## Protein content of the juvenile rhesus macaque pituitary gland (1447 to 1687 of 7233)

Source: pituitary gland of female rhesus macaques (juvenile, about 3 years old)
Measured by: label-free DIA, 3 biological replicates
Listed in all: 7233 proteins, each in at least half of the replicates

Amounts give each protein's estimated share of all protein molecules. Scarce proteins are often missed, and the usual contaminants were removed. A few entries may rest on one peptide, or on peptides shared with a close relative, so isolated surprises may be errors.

id,protein_name,share (ppm)
F7FM98,,54
POSTN,Periostin,54
RPA2,Replication protein A 32 kDa subunit,54
OGN,Mimecan,53
EGK_19091,Carbonic anhydrase,53
VAMP5,Vesicle-associated membrane protein 5,53
F7H2Z6,,53
TXNDC11,Thioredoxin domain containing 11,53
NAXD,ATP-dependent (S)-NAD(P)H-hydrate dehydratase,53
STT3B,Dolichyl-diphosphooligosaccharide--protein glycosyltransferase subunit STT3B,53
OXSR1,Serine/threonine-protein kinase OSR1,53
LOC717946,U8 snoRNA-decapping enzyme,53
PREB,Prolactin regulatory element-binding protein,53
BCAM,Basal cell adhesion molecule,53
SCP2,Sterol carrier protein 2,53
SIAE,Sialate O-acetylesterase,53
RAB4A,Ras-related protein Rab-4,53
ERLIN2,Erlin,52
SAA4,Serum amyloid A protein,52
NUDC,Nuclear migration protein nudC,52
PRPSAP2,Phosphoribosyl pyrophosphate synthase-associated protein 2,52
GABARAPL2,Gamma-aminobutyric acid receptor-associated protein-like 2,52
STK39,non-specific serine/threonine protein kinase,52
CHMP2A,Charged multivesicular body protein 2A,52
BASP1,Brain abundant membrane attached signal protein 1,52
PSMD13,26S proteasome non-ATPase regulatory subunit 13,52
FYN,Tyrosine-protein kinase,52
ATP6V1C1,V-type proton ATPase subunit C,52
DENR,Density-regulated protein,52
PFDN5,Prefoldin subunit 5,52
PML,Protein PML,52
A0A1D5QJQ3,,51
A0A1D5R7A5,,51
A0A1D5QQ04,,51
FAHD1,"Oxaloacetate tautomerase FAHD1, mitochondrial",51
SCD5,Stearoyl-CoA desaturase 5,51
A0A1D5QUF4,,51
EGK_01830,Complement factor H,51
PRMT5,Protein arginine N-methyltransferase 5,51
FKBP5,peptidylprolyl isomerase,51
DIDO1,Death-inducer obliterator 1,51
A0A1D5RAS0,,51
EGK_08894,Beta-2-glycoprotein 1,51
HDAC1,Histone deacetylase 1,51
FUCA1,Tissue alpha-L-fucosidase,51
PNPO,Pyridoxine-5'-phosphate oxidase,51
NAGA,Alpha-galactosidase,51
A0A1D5QR02,,51
SLC44A1,Choline transporter-like protein,51
A0A1D5R2C0,,50
UBL5,Ubiquitin-like protein 5,50
DLK1,Protein delta homolog 1,50
FBXL2,F-box and leucine rich repeat protein 2,50
BTF3L4,Transcription factor BTF3,50
HSPG2,Basement membrane-specific heparan sulfate proteoglycan core protein,50
FABP3,Fatty acid binding protein 3,50
GTSE1,G2 and S-phase expressed 1,50
RBM39,RNA binding motif protein 39,50
H9FN79,,50
OCRL,Inositol polyphosphate 5-phosphatase OCRL,50
KANSL1L,"Long-chain specific acyl-CoA dehydrogenase, mitochondrial",50
F6V2X3,,50
F6T9P0,,50
F7CSP8,,50
TRAPPC2B,Zinc finger protein 749,50
A0A1D5Q473,,50
CZIB,CXXC motif containing zinc binding protein,50
A0A1D5RGJ9,,50
DPY30,Protein dpy-30 homolog,50
A0A1D5Q207,,49
EGK_03638,LIM zinc-binding domain-containing protein,49
HEXA,Beta-hexosaminidase,49
RPL8,Large ribosomal subunit protein uL2,49
KLHL11,Kelch-like protein 11,49
CYP27A1,Cytochrome P450 family 27 subfamily A member 1,49
EPB41L1,Erythrocyte membrane protein band 4.1 like 1,49
PDXDC1,Pyridoxal-dependent decarboxylase domain-containing protein 1,49
EPB41L2,Band 4.1-like protein 2 isoform a,49
SF3A3,Splicing factor 3A subunit 3,49
NOP58,Nucleolar protein 58,49
PSMD6,26S proteasome non-ATPase regulatory subunit 6,49
PREPL,Prolyl endopeptidase,49
OSBP,Oxysterol-binding protein,49
GLRX3,Glutaredoxin-3,49
IARS2,"Isoleucine--tRNA ligase, mitochondrial",49
AFG2A,ATPase family gene 2 protein homolog A,49
ALDH3A2,Aldehyde dehydrogenase,49
COPS6,COP9 signalosome complex subunit 6,49
LOC696069,Immunoglobulin domain-containing protein,49
CDC5L,Cell division cycle 5-like protein,49
EGK_11809,Histidine-rich glycoprotein,49
EGK_10578,"Delta(3,5)-Delta(2,4)-dienoyl-CoA isomerase, mitochondrial",49
A0A0H4LJN0,Immunglobulin light chain variable region,49
PCCB,"Propionyl-CoA carboxylase beta chain, mitochondrial",49
SV2A,Synaptic vesicle glycoprotein 2A,49
MYO6,Unconventional myosin-VI,49
NIT1,Deaminated glutathione amidase,49
GSTM3,Glutathione S-transferase,49
PDLIM5,PDZ and LIM domain 5,49
A0A1D5R901,,48
A0A1D5QA53,,48
SF3B6,Splicing factor 3B subunit 6,48
SLC2A13,Proton myo-inositol cotransporter,48
EGK_20075,Factor VII-activating protease,48
EGK_19765,small monomeric GTPase,48
TIA1,TIA1 cytotoxic granule associated RNA binding protein,48
UBQLN1,Ubiquilin 1,48
ATP13A2,Polyamine-transporting ATPase 13A2,48
THRAP3,Thyroid hormone receptor associated protein 3,48
HIBCH,3-hydroxyisobutyryl-CoA hydrolase,48
AK3,Adenylate kinase 3,48
GALM,Aldose 1-epimerase,48
LUC7L2,RNA-binding protein Luc7-like,48
EGK_11665,Collagen alpha-1(VII) chain,48
PURB,Purine rich element binding protein B,48
VPS26A,"VPS26, retromer complex component A",48
I2CYY2,,48
EHD4,EH domain containing 4,48
PPP5C,Serine/threonine-protein phosphatase,48
LNPK,Endoplasmic reticulum junction formation protein lunapark,47
SERPINB6,Serpin B6,47
EMILIN1,EMILIN-1,47
GNG10,Guanine nucleotide-binding protein subunit gamma,47
PDAP1,PDGFA associated protein 1,47
ACBD3,Golgi resident protein GCP60,47
DHRS1,Dehydrogenase/reductase SDR family member 1,47
DHRS3,Short-chain dehydrogenase/reductase 3,47
A0A1D5QS47,,47
A0A1D5QB71,,47
FARP1,"FERM, ARHGEF and pleckstrin domain-containing protein 1",47
F6YTN9,,47
RAB3GAP2,RAB3 GTPase activating non-catalytic protein subunit 2,47
A0A1D5R3E6,,47
F7BS81,,47
RAB10,small monomeric GTPase,47
PACSIN2,Protein kinase C and casein kinase substrate in neurons protein 2 isoform B,47
A0A1D5Q8V1,,47
PCNP,PEST proteolytic signal-containing nuclear protein,47
MOCS2,Molybdopterin synthase sulfur carrier subunit,47
A0A1D5R857,,47
NUP93,Nuclear pore complex protein Nup93,47
ARF5,ADP-ribosylation factor,47
EGK_06487,Eukaryotic translation initiation factor 4 gamma 2,47
EGK_14775,(3R)-3-hydroxyacyl-CoA dehydrogenase,47
A0A1D5QMD1,,46
MOGS,Mannosyl-oligosaccharide glucosidase,46
EHD1,EH domain-containing protein 1,46
PFDN2,Prefoldin subunit 2,46
A0A1D5R5X7,,46
NMRAL1,NmrA-like family domain-containing protein 1,46
ACIN1,Apoptotic chromatin condensation inducer in the nucleus,46
CROCC,"Ciliary rootlet coiled-coil, rootletin",46
LARS,"Leucine--tRNA ligase, cytoplasmic",46
DAK,Triokinase/FMN cyclase,46
PRKAR2B,Protein kinase cAMP-dependent type II regulatory subunit beta,46
SRRM2,Serine/arginine repetitive matrix 2,46
FASN,Fatty acid synthase,46
MBNL2,Muscleblind like splicing regulator 2,46
F6VZ47,,46
NFASC,Neurofascin,46
EGK_02217,Laminin subunit alpha-5,46
A0A1D5QXG4,,46
NPTN,Neuroplastin,46
LYPLA1,Acyl-protein thioesterase 1,46
SNX1,Sorting nexin-1,46
Mamu-A,MHC class I antigen,46
GAMT,Guanidinoacetate N-methyltransferase,46
PLAA,Phospholipase A-2-activating protein,45
CAB39,Calcium-binding protein 39,45
SLC25A10,Mitochondrial dicarboxylate carrier,45
AIMP2,Aminoacyl tRNA synthase complex-interacting multifunctional protein 2,45
PRTFDC1,Hypoxanthine phosphoribosyltransferase,45
A0A1D5QJB5,,45
COX17,Cytochrome c oxidase copper chaperone,45
EWSR1,RNA-binding protein EWS,45
A0A1D5Q4G7,,45
EIF2B2,Translation initiation factor eIF2B subunit beta,45
CD47,Leukocyte surface antigen CD47,45
AMPD3,AMP deaminase,45
CPD,Carboxypeptidase D,45
EGK_14672,ATP-binding cassette sub-family F member 1,45
A0A1D5QZG2,,44
HAAO,"3-hydroxyanthranilate 3,4-dioxygenase",44
A0A1D5Q150,,44
TRNT1,"CCA tRNA nucleotidyltransferase 1, mitochondrial",44
GAA,Lysosomal alpha-glucosidase,44
CAND2,Cullin-associated NEDD8-dissociated protein 2 isoform 1,44
CEP131,Centrosomal protein 131,44
NDUFB5,"NADH dehydrogenase [ubiquinone] 1 beta subcomplex subunit 5, mitochondrial",44
MYLK,"Myosin light chain kinase, smooth muscle",44
SCRN1,Secernin-1 isoform a,44
HSDL1,Inactive hydroxysteroid dehydrogenase-like protein 1,44
IMPDH2,Inosine-5'-monophosphate dehydrogenase,44
MGST3,"Glutathione S-transferase 3, mitochondrial",44
A0A1D5R1Z9,,44
ALCAM,CD166 antigen,44
GUK1,Guanylate kinase,44
A0A1D5RD87,,44
GOLT1B,Golgi transport 1B,44
ADSS2,Adenylosuccinate synthetase isozyme 2,44
ITPR2,"Inositol 1,4,5-trisphosphate receptor",44
TOMM40,Mitochondrial import receptor subunit TOM40 homolog,44
SMS,Spermine synthase,44
EGK_20887,Lysosome-associated membrane glycoprotein 2,44
SEPTIN5,Septin,44
HCFC1,Host cell factor 1,43
DNAJC5,DnaJ homolog subfamily C member 5,43
F6W0F3,Large ribosomal subunit protein eL34,43
NAA15,"N-alpha-acetyltransferase 15, NatA auxiliary subunit",43
CYRIB,CYFIP related Rac1 interactor B,43
A0A1D5QL88,,43
I2CUM6,,43
SP1,Sp1 transcription factor,43
FAM186B,Family with sequence similarity 186 member B,43
CBX5,Chromobox 5,43
DERL1,Derlin,43
NRIP2,Nuclear receptor interacting protein 2,43
LOC715687,Phosphoserine phosphatase,43
F6UFR3,,43
HMGA1,High mobility group protein HMG-I/HMG-Y,43
FSTL4,Follistatin like 4,43
MYO1C,Unconventional myosin-Ic,43
EGK_16083,Heat shock 70 kDa protein 4L,43
LOC728392,Uncharacterized protein LOC728392,43
GMDS,"GDP-mannose 4,6 dehydratase",43
F6WZG6,,43
A0A1D5R848,,43
GMPS,GMP synthase [glutamine-hydrolyzing],43
CISD2,CDGSH iron-sulfur domain-containing protein 2,43
CUL7,Large ribosomal subunit protein uL2m,43
LRBA,Lipopolysaccharide-responsive and beige-like anchor protein,43
A0A1D5RKZ4,,43
PFDN1,Prefoldin subunit 1,43
I2CXM5,,42
PTS,6-pyruvoyl tetrahydrobiopterin synthase,42
HUWE1,E3 ubiquitin-protein ligase HUWE1,42
GLT8D1,Glycosyltransferase 8 domain-containing protein 1,42
TPP2,Tripeptidyl-peptidase 2,42
DPM3,Dolichol-phosphate mannosyltransferase subunit 3,42
TPD52,Tumor protein D52,42
SUGT1,Protein SGT1 homolog,42